**ABC-type sugar transport system, periplasmic component (LPU83_pLPU83d_1837) in Rhizobium favelukesii**

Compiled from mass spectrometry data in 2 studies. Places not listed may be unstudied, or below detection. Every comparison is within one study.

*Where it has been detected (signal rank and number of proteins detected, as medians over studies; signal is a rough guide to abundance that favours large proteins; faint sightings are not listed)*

cultured cells — no. 360 of 3300 (1 study)

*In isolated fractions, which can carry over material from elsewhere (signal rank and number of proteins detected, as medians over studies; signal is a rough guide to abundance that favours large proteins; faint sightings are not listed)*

cultured cells, culture medium — no. 120 of 1000 (1 study)
cultured cells, cytosol — no. 490 of 1800 (1 study)